Title: Inducible wild-type FBXO31 versus no FBXO31 in knockout human HEK293T cells

FBXO31-knockout HEK293T cells carrying a Shield-1-stabilised, degron-tagged wild-type FBXO31 were induced for 12 h. They were compared with knockout cells lacking FBXO31 that received the same Shield-1 treatment. FBXO31 is the substrate receptor of an SCF ubiquitin ligase that ubiquitylates proteins bearing C-terminal amides, a mark that arises mainly when proteins fragment under oxidative damage.

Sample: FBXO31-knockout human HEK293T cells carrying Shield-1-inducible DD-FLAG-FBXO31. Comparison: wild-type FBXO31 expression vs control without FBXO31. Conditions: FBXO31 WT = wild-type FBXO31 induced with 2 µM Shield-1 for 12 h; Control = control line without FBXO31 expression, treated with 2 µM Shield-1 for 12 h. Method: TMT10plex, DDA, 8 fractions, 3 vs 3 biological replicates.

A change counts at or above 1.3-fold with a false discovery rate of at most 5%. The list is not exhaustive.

Of 5601 proteins tested, 1 was higher and none lower in “FBXO31 WT” than in “Control”.

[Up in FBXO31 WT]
FBXO31 (F-box only protein 31): 2.7×, 3/3 agree.

The clear change is the rise in FBXO31 itself. This fits a ligase whose amidated substrates are scarce in unstressed cells. Isobaric-tag ratio compression makes the real rise in FBXO31 larger than it appears.